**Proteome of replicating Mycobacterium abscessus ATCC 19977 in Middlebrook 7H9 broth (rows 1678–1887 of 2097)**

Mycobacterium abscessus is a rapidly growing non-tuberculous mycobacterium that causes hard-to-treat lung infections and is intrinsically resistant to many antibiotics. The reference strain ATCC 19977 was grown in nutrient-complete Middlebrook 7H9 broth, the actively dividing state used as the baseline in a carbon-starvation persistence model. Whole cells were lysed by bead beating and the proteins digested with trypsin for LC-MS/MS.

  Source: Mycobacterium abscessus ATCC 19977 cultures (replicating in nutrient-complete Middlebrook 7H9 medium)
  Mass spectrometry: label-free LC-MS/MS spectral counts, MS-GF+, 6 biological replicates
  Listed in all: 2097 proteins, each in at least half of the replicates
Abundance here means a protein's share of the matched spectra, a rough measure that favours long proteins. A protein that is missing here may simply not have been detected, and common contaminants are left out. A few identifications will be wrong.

1678. MAB_3663 – Uncharacterized protein [B1MFZ2]  45 ppm
1679. MAB_4395 – Aminoglycoside 2'-N-acetyltransferase [B1MJV9]  45 ppm
1680. MAB_2053 – Luciferase-like [B1MP84]  44 ppm, detected in 5 of 6
1681. MAB_1596 – PASTA domain-containing protein [B1MMW9]  44 ppm
1682. MAB_3667 – Rv3651-like N-terminal domain-containing protein [B1MFZ6]  44 ppm
1683. MAB_2199c – Probable precorrin-8X methylmutase CobH [B1MAK9]  44 ppm
1684. rplW – Large ribosomal subunit protein uL23 [B1MGE8]  44 ppm
1685. MAB_1252 – DUF4245 domain-containing protein [B1MKP8]  44 ppm
1686. rlmN – Probable dual-specificity RNA methyltransferase RlmN [B1MDD1]  44 ppm, detected in 5 of 6
1687. MAB_0821 – Probable 4-aminobutyrate aminotransferase (GabT) [B1MI93]  44 ppm, detected in 4 of 6
1688. trpA – Tryptophan synthase alpha chain [B1MBV2]  44 ppm
1689. MAB_4165 – Lon N-terminal domain-containing protein [B1MIL7]  44 ppm
1690. MAB_2577 – TetR-family transcriptional regulator [B1MBN7]  44 ppm
1691. MAB_3355 – Secreted hydrolase [B1MDW2]  44 ppm, detected in 4 of 6
1692. infA – Translation initiation factor IF-1 [B1MGA4]  44 ppm
1693. MAB_1045 – Zinc finger CGNR domain-containing protein [B1MJH9]  44 ppm
1694. MAB_1863 – Probable acyl-CoA dehydrogenase FadE [B1MNP5]  44 ppm
1695. MAB_3644 – Uncharacterized protein [B1MFB2]  44 ppm
1696. MAB_0699c – Probable 29 kDa antigen CFP29 (Bacteriocin CFP29) [B1MHX4]  44 ppm, detected in 5 of 6
1697. MAB_4252c – DUF3151 domain-containing protein [B1MIV4]  44 ppm
1698. thyA – Thymidylate synthase [B1MD47]  44 ppm
1699. MAB_0574c – LamB/YcsF family protein [B1MGY8]  44 ppm
1700. MAB_3437c – Transcriptional regulator, TetR family [B1MEQ7]  44 ppm
1701. MAB_1893 – Lipoprotein LpqN [B1MNS5]  44 ppm
1702. MAB_1881c – Transcriptional regulator, TetR family [B1MNR3]  44 ppm
1703. MAB_3596c – Transcriptional regulator, TetR family [B1MF65]  44 ppm, detected in 4 of 6
1704. MAB_1514 – MutT/NUDIX-family protein [B1MMN8]  44 ppm, detected in 4 of 6
1705. MAB_1979 – Polyketide cyclase / dehydrase and lipid transport [B1MP10]  44 ppm, detected in 5 of 6
1706. MAB_3138 – DUF4439 domain-containing protein [B1MD94]  44 ppm
1707. MAB_4816c – Antitoxin Xre/MbcA/ParS-like toxin-binding domain-containing protein [B1MM99]  44 ppm
1708. MAB_2992c – TRAM domain-containing protein [B1MCU9]  44 ppm, detected in 4 of 6
1709. MAB_0998 – Transcriptional regulator, LysR family [B1MJD2]  44 ppm, detected in 5 of 6
1710. MAB_4457 – Cytochrome P450 [B1MK19]  44 ppm, detected in 5 of 6
1711. MAB_3744 – Alpha/beta hydrolase [B1MG73]  44 ppm
1712. MAB_0896c – Pyruvate dehydrogenase E1 component,beta subunit [B1MJ34]  44 ppm
1713. cobB – Hydrogenobyrinate a,c-diamide synthase [B1MDB1]  44 ppm, detected in 4 of 6
1714. MAB_2623c – Branched-chain amino acid ABC transporter (LivG) [B1MBT2]  44 ppm, detected in 5 of 6
1715. MAB_3357c – Aminotransferase/cysteine desulfurase [B1MDW4]  44 ppm, detected in 4 of 6
1716. MAB_1038 – DNA-(apurinic or apyrimidinic site) lyase [B1MJH2]  44 ppm, detected in 5 of 6
1717. MAB_3504 – ABC transporter, ATP-binding protein [B1MEX4]  44 ppm, detected in 5 of 6
1718. MAB_0252 – Alpha/beta hydrolase [B1MFF2]  43 ppm, detected in 5 of 6
1719. MAB_3072 – Acetyltransferase [B1MD29]  43 ppm
1720. rpsR.1 – Small ribosomal subunit protein bS18 [B1MMI0]  43 ppm
1721. htpX – Protease HtpX homolog [B1MHC0]  43 ppm
1722. MAB_0700c – Dyp-type peroxidase [B1MHX5]  43 ppm, detected in 5 of 6
1723. MAB_1870 – Beta-lactamase [B1MNQ2]  43 ppm, detected in 5 of 6
1724. MAB_1003c – Uncharacterized protein [B1MJD7]  43 ppm, detected in 5 of 6
1725. MAB_3775c – Monooxygenase [B1MGA5]  43 ppm, detected in 5 of 6
1726. MAB_1954c – Adenosylcobinamide kinase [B1MNY5]  43 ppm, detected in 5 of 6
1727. MAB_4723c – Transcriptional regulator, MerR family [B1MLE6]  43 ppm, detected in 5 of 6
1728. MAB_2195 – Probable precorrin-6Y C5,15-methyltransferase CobL [B1MAK5]  43 ppm, detected in 5 of 6
1729. MAB_3231 – Thioesterase domain-containing protein [B1MDI8]  43 ppm, detected in 5 of 6
1730. uvrC – UvrABC system protein C [B1MC92]  43 ppm
1731. MAB_0090c – Probable oxidoreductase EphD [B1MEC6]  43 ppm
1732. MAB_2080 – Probable medium chain fatty-acid-CoA ligase FadD [B1MPB0]  43 ppm, detected in 5 of 6
1733. MAB_1344c – dTDP-glucose-4,6-dehydratase-related protein [B1MLK5]  43 ppm, detected in 5 of 6
1734. MAB_3494c – Cupin [B1MEW4]  43 ppm, detected in 5 of 6
1735. MAB_1456c – Corrinoid adenosyltransferase [B1MLW5]  43 ppm, detected in 5 of 6
1736. MAB_4470c – F5/8 type C domain-containing protein [B1MK32]  43 ppm, detected in 5 of 6
1737. MAB_1122c – Dolichyl-phosphate-mannose--protein mannosyltransferase [B1MKB8]  43 ppm, detected in 5 of 6
1738. egtA – Glutamate--cysteine ligase EgtA [B1MFR8]  43 ppm, detected in 5 of 6
1739. MAB_3007c – Inositol-1-monophosphatase [B1MCW4]  43 ppm, detected in 5 of 6
1740. MAB_2345 – DUF4352 domain-containing protein [B1MB05]  43 ppm, detected in 5 of 6
1741. MAB_4133c – Integral membrane protein [B1MII5]  43 ppm, detected in 4 of 6
1742. MAB_4504c – Uncharacterized protein [B1MK66]  43 ppm, detected in 4 of 6
1743. MAB_0824 – L-carnitine dehydratase [B1MI96]  43 ppm, detected in 4 of 6
1744. MAB_2894c – Probable phosphatidylinositol alpha-mannosyltransferase [B1MCK2]  43 ppm, detected in 5 of 6
1745. MAB_1631c – Transmembrane protein [B1MN04]  43 ppm, detected in 5 of 6
1746. MAB_2415c – Transcriptional regulator BlaI [B1MB75]  43 ppm, detected in 5 of 6
1747. MAB_2365 – Hypothetical MutT/nudix family protein [B1MB25]  43 ppm, detected in 5 of 6
1748. panB – 3-methyl-2-oxobutanoate hydroxymethyltransferase [B1MNU8]  43 ppm, detected in 5 of 6
1749. MAB_1557 – Copper resistance D [B1MMT0]  42 ppm, detected in 5 of 6
1750. MAB_2542 – Pyridoxamine 5'-phosphate oxidase putative domain-containing protein [B1MBK2]  42 ppm, detected in 4 of 6
1751. secY – Protein translocase subunit SecY [B1MGB4]  42 ppm, detected in 4 of 6
1752. MAB_0929 – p-aminobenzoate N-oxygenase AurF [B1MJ65]  42 ppm, detected in 4 of 6
1753. MAB_2745c – Possible SUF system FeS assembly protein [B1MC53]  42 ppm, detected in 5 of 6
1754. MAB_2539c – Probable fatty-acid-CoA ligase FadD [B1MBJ9]  42 ppm, detected in 4 of 6
1755. MAB_4541 – Transcriptional regulator, TetR family [B1MKW5]  42 ppm, detected in 4 of 6
1756. upp – Uracil phosphoribosyltransferase [B1MFZ1]  42 ppm, detected in 4 of 6
1757. MAB_1542c – Probable amino acid permease [B1MMR5]  42 ppm, detected in 4 of 6
1758. MAB_4215c – ABC transporter, ATP-binding protein [B1MIR7]  42 ppm, detected in 4 of 6
1759. MAB_2947c – Probable acyl-CoA dehydrogenase FadE [B1MCQ4]  42 ppm, detected in 4 of 6
1760. MAB_2067c – Probable acetyl/propionyl-CoA carboxylase beta subunit AccD2 [B1MP97]  42 ppm, detected in 4 of 6
1761. MAB_3511c – DNA 3'-5' helicase [B1MEY1]  37 ppm, detected in 4 of 6
1762. MAB_4725 – Probable peptidase [B1MLE8]  37 ppm, detected in 4 of 6
1763. MAB_0011c – DUF3558 domain-containing protein [B1ME50]  37 ppm, detected in 4 of 6
1764. MAB_2592c – Phytanoyl-CoA dioxygenase [B1MBQ2]  37 ppm
1765. MAB_0743c – DUF2993 domain-containing protein [B1MI17]  37 ppm
1766. MAB_4867c – Probable dCTP deaminase/DeoxyUTP pyrophosphatase [B1MMF0]  37 ppm
1767. MAB_0769c – Hypothetical transcriptional regulator [B1MI43]  37 ppm
1768. MAB_4079 – Hypothetical carboxyvinyl-carboxyphosphonate phosphorylmutase [B1MHS1]  37 ppm
1769. MAB_3121c – DUF2277 domain-containing protein [B1MD77]  37 ppm
1770. MAB_3697 – Epimerase/dehydratase [B1MG26]  37 ppm
1771. MAB_1854c – Alpha-1,4 glucan phosphorylase [B1MNN6]  37 ppm
1772. MAB_4874c – Transposase/phage integrase [B1MMF7]  37 ppm, detected in 5 of 6
1773. MAB_4910c – Aminoglycoside phosphotransferase [B1MMJ3]  36 ppm, detected in 4 of 6
1774. MAB_1843 – D-alanyl-D-alanine dipeptidase [B1MNM5]  36 ppm, detected in 3 of 6
1775. MAB_1035c – p-aminobenzoate N-oxygenase AurF [B1MJG9]  36 ppm
1776. MAB_0674 – histidine kinase [B1MHV0]  36 ppm
1777. MAB_3186c – Phosphatidate cytidylyltransferase [B1MDE2]  36 ppm
1778. MAB_3866c – Amino acid permease [B1MGJ5]  36 ppm
1779. MAB_2493c – Similar to streptomycin adenyltransferase [B1MBF3]  36 ppm, detected in 5 of 6
1780. MAB_0753c – tRNA-dihydrouridine synthase [B1MI27]  36 ppm, detected in 5 of 6
1781. MAB_1214c – Probable cytochrome P450 [B1MKL0]  36 ppm
1782. MAB_3098 – Probable transmembrane carbonic anhydrase [B1MD54]  36 ppm
1783. MAB_3477c – MscS Mechanosensitive ion channel [B1MEU7]  36 ppm, detected in 5 of 6
1784. MAB_3499c – endopeptidase La [B1MEW9]  36 ppm, detected in 5 of 6
1785. MAB_3880 – Probable lipase/esterase LipG [B1MH73]  36 ppm
1786. MAB_4707c – Lipase [B1MLD0]  36 ppm
1787. MAB_0606c – Probable enoyl-CoA hydratase EchA [B1MH20]  36 ppm, detected in 5 of 6
1788. MAB_3950c – Phosphate transporter [B1MHE3]  36 ppm, detected in 5 of 6
1789. MAB_2773c – YbaB/EbfC DNA-binding family protein [B1MC81]  36 ppm
1790. murB – UDP-N-acetylenolpyruvoylglucosamine reductase [B1MHQ8]  36 ppm
1791. MAB_2210c – Membrane protein, MmpL family [B1MAM0]  36 ppm, detected in 5 of 6
1792. MAB_4070c – Uncharacterized protein [B1MHR2]  36 ppm
1793. MAB_1476 – DUF2017 domain-containing protein [B1MLY5]  36 ppm
1794. MAB_2859c – Transglutaminase family protein [B1MCG7]  36 ppm, detected in 5 of 6
1795. MAB_0865 – Probable molybdopterin biosynthesis protein Mog [B1MJ03]  36 ppm, detected in 5 of 6
1796. MAB_3671c – Probable thymidine phosphorylase DeoA [B1MG00]  36 ppm, detected in 5 of 6
1797. MAB_0653 – Hypothetical MoxR-like ATPase [B1MHS9]  36 ppm, detected in 5 of 6
1798. MAB_2586 – Transcription antitermination regulator [B1MBP6]  36 ppm, detected in 5 of 6
1799. MAB_2384 – Uncharacterized protein [B1MB44]  36 ppm, detected in 5 of 6
1800. rpsH – Small ribosomal subunit protein uS8 [B1MGC8]  36 ppm, detected in 3 of 6
1801. MAB_2109 – Phosphoglycerate/bisphosphoglycerate mutase [B1MPD9]  36 ppm, detected in 4 of 6
1802. MAB_3636c – Probable acyl-CoA dehydrogenase [B1MFA4]  36 ppm, detected in 5 of 6
1803. MAB_3738c – Hydrolase alpha/beta fold [B1MG67]  36 ppm, detected in 5 of 6
1804. MAB_0205c – Transmembrane protein alanine and leucine rich [B1MEP1]  36 ppm
1805. MAB_2985c – Coproporphyrinogen III oxidase [B1MCU2]  36 ppm, detected in 5 of 6
1806. MAB_1220 – Probable dehydrogenase/reductase [B1MKL6]  36 ppm
1807. MAB_0299 – Amidohydrolase (Aminocarboxymuconate-semialdehyde decarboxylase) [B1MFJ8]  36 ppm
1808. MAB_4695c – Glycosyltransferase/rhamnosyltransferase [B1MLB8]  36 ppm, detected in 5 of 6
1809. MAB_0258c – Dihydropicolinate reductase [B1MFF8]  36 ppm
1810. MAB_2554 – Uncharacterized protein [B1MBL4]  36 ppm
1811. MAB_4586c – Putative S-adenosyl-L-methionine-dependent methyltransferase MAB_4586c [B1ML10]  36 ppm
1812. MAB_4461 – Lipoprotein LpqN [B1MK23]  36 ppm, detected in 4 of 6
1813. MAB_2845 – Probable trans-aconitate methyltransferase [B1MCF3]  36 ppm, detected in 5 of 6
1814. MAB_4601c – YrbE family protein [B1ML25]  36 ppm, detected in 5 of 6
1815. MAB_3133c – nitric oxide dioxygenase [B1MD89]  36 ppm, detected in 5 of 6
1816. rpsZ – Small ribosomal subunit protein uS14B [B1MGD4]  36 ppm, detected in 5 of 6
1817. MAB_3654c – Pseudouridine synthase [B1MFY3]  35 ppm, detected in 4 of 6
1818. MAB_1830 – PPE family protein [B1MNL2]  35 ppm, detected in 4 of 6
1819. MAB_4076 – Nitrilase/cyanide hydratase [B1MHR8]  35 ppm, detected in 4 of 6
1820. MAB_2728c – Hypothetical invasion protein Inv1 [B1MC36]  35 ppm, detected in 4 of 6
1821. MAB_0829 – Oxidoreductase [B1MIA1]  35 ppm, detected in 4 of 6
1822. MAB_1033 – DNA ligase (ATP) [B1MJG7]  35 ppm, detected in 4 of 6
1823. MAB_1389c – Probable short-chain dehydrogenase/reductase [B1MLP8]  35 ppm, detected in 5 of 6
1824. MAB_1887 – Probable peroxiredoxin (Thioredoxin reductase) AhpE [B1MNR9]  35 ppm, detected in 5 of 6
1825. MAB_4158 – Probable acyl-CoA dehydrogenase FadE [B1MIL0]  35 ppm, detected in 5 of 6
1826. MAB_1426 – Cytochrome P450 [B1MLT5]  35 ppm, detected in 5 of 6
1827. MAB_1427c – Cytochrome P450 [B1MLT6]  35 ppm, detected in 5 of 6
1828. MAB_2829c – Export or membrane protein [B1MCD7]  35 ppm, detected in 5 of 6
1829. MAB_0347 – Cell division control protein 48 CDC48 [B1MFP6]  35 ppm, detected in 5 of 6
1830. MAB_0536 – 7,8-dihydroneopterin aldolase [B1MGV1]  35 ppm, detected in 5 of 6
1831. MAB_3291 – Possible hydrolase MutT/NUDIX [B1MDP8]  35 ppm, detected in 4 of 6
1832. MAB_1102 – Uncharacterized protein [B1MK99]  35 ppm, detected in 4 of 6
1833. MAB_1530 – Probable conserved lipoprotein LppS [B1MMQ4]  35 ppm, detected in 4 of 6
1834. MAB_1926 – Transcriptional regulatory protein PrrA [B1MNV8]  35 ppm
1835. MAB_4136c – Aldehyde dehydrogenase [B1MII8]  35 ppm, detected in 5 of 6
1836. MAB_3183c – Probable dienelactone hydrolase [B1MDD9]  35 ppm
1837. MAB_2976 – Bacterial bifunctional deaminase-reductase C-terminal domain-containing protein [B1MCT3]  35 ppm
1838. MAB_1444 – YrdC-like domain-containing protein [B1MLV3]  35 ppm
1839. MAB_4651c – L-carnitine dehydratase [B1ML75]  35 ppm
1840. MAB_2786 – Secreted protein [B1MC94]  35 ppm
1841. MAB_4920c – Glycogen debranching protein [B1MMK3]  35 ppm, detected in 5 of 6
1842. MAB_3702 – Putative tRNA (cytidine(34)-2'-O)-methyltransferase [B1MG31]  35 ppm
1843. MAB_3637c – Aminoglycoside phosphotransferase [B1MFA5]  35 ppm, detected in 5 of 6
1844. MAB_4239 – Pyridoxamine 5'-phosphate oxidase [B1MIU1]  35 ppm
1845. MAB_1107c – Transmembrane protein [B1MKA4]  35 ppm
1846. MAB_2046 – Possible transcriptional regulator, TetR family [B1MP77]  35 ppm, detected in 5 of 6
1847. MAB_0207c – Probable quinone oxidoreductase [B1MEP3]  35 ppm, detected in 5 of 6
1848. MAB_4360c – Possible transcriptional TetR regulatory protein [B1MJS4]  35 ppm
1849. MAB_2317c – Phage shock protein A (IM30) [B1MAX7]  35 ppm
1850. MAB_4308c – DUF2218 domain-containing protein [B1MJM3]  35 ppm, detected in 4 of 6
1851. MAB_2751 – Mannosyltransferase MptB [B1MC59]  35 ppm, detected in 4 of 6
1852. MAB_1605 – Integral membrane protein [B1MMX8]  35 ppm, detected in 5 of 6
1853. MAB_0110c – Conserved hypothetical membrane protein [B1MEE6]  35 ppm, detected in 5 of 6
1854. MAB_1300c – TPR repeat domain-containing protein [B1MLG1]  35 ppm, detected in 5 of 6
1855. MAB_0762 – Regulator of polyketide synthase expression [B1MI36]  35 ppm, detected in 5 of 6
1856. MAB_2878c – Solute-binding protein family 5 domain-containing protein [B1MCI6]  35 ppm, detected in 5 of 6
1857. MAB_0641 – HAD-superfamily hydrolase [B1MH55]  35 ppm, detected in 5 of 6
1858. nuoI – NADH-quinone oxidoreductase subunit I [B1MPH2]  35 ppm, detected in 4 of 6
1859. MAB_1864 – Probable lipid-transfer protein Ltp1/thiolase [B1MNP6]  35 ppm, detected in 4 of 6
1860. tmk – Thymidylate kinase [B1MF63]  35 ppm, detected in 5 of 6
1861. MAB_0584 – Acyl-CoA dehydrogenase C-terminal domain-containing protein [B1MGZ8]  35 ppm, detected in 5 of 6
1862. MAB_4540c – Acetyl-CoA carboxylase beta subunit AccD [B1MKW4]  35 ppm, detected in 5 of 6
1863. MAB_2093 – UBA/THIF-type NAD/FAD binding fold [B1MPC3]  35 ppm, detected in 5 of 6
1864. MAB_2101 – Probable recombinase [B1MPD1]  35 ppm, detected in 5 of 6
1865. MAB_1980c – Nitroreductase [B1MP11]  35 ppm, detected in 5 of 6
1866. MAB_2534c – ANTAR domain-containing protein [B1MBJ4]  35 ppm, detected in 5 of 6
1867. MAB_3704 – Peptidase S15 [B1MG33]  35 ppm, detected in 4 of 6
1868. MAB_1289c – SnoaL-like domain-containing protein [B1MKT5]  35 ppm, detected in 4 of 6
1869. MAB_0479 – Regulatory protein, MarR [B1MGP4]  35 ppm, detected in 4 of 6
1870. MAB_2972 – MPT63-like domain-containing protein [B1MCS9]  35 ppm, detected in 4 of 6
1871. MAB_3736c – Gcp-like domain-containing protein [B1MG65]  35 ppm, detected in 4 of 6
1872. MAB_0680c – Amidohydrolase 3 domain-containing protein [B1MHV5]  35 ppm, detected in 3 of 6
1873. MAB_2211c – Membrane protein, MmpS [B1MAM1]  35 ppm, detected in 4 of 6
1874. MAB_1077 – histidine kinase [B1MJL1]  35 ppm, detected in 4 of 6
1875. MAB_0365c – Probable sugar-transport integral membrane protein [B1MFR4]  35 ppm, detected in 4 of 6
1876. MAB_4563c – Mce family protein [B1MKY7]  35 ppm, detected in 4 of 6
1877. MAB_3673 – Probable succinate dehydrogenase (Cytochrome b-556 subunit) SdhC [B1MG02]  35 ppm, detected in 4 of 6
1878. MAB_0525c – Probable conserved lipoprotein LpqG [B1MGU0]  34 ppm, detected in 5 of 6
1879. MAB_1391 – Transcriptional regulator [B1MLQ0]  34 ppm, detected in 5 of 6
1880. MAB_0317 – Polyketide cyclase / dehydrase and lipid transport [B1MFL6]  34 ppm, detected in 4 of 6
1881. MAB_2316 – Probable acid-CoA ligase [B1MAX6]  34 ppm, detected in 4 of 6
1882. MAB_3275 – Probable cytochrome P450 [B1MDN2]  34 ppm, detected in 5 of 6
1883. MAB_1495 – Probable oxidoreductase [B1MM04]  34 ppm, detected in 5 of 6
1884. MAB_2545c – Hypothetical nitrilase/cyanide hydratase and apolipoprotein N-acyltransferase [B1MBK5]  34 ppm, detected in 5 of 6
1885. MAB_2262c – Mycobactin import ATP-binding/permease protein IrtA [B1MAS2]  34 ppm, detected in 5 of 6
1886. MAB_1545c – Sulfate adenylyltransferase subunit 2 [B1MMR8]  34 ppm, detected in 4 of 6
1887. MAB_0826c – Possible esterase LipW [B1MI98]  34 ppm, detected in 4 of 6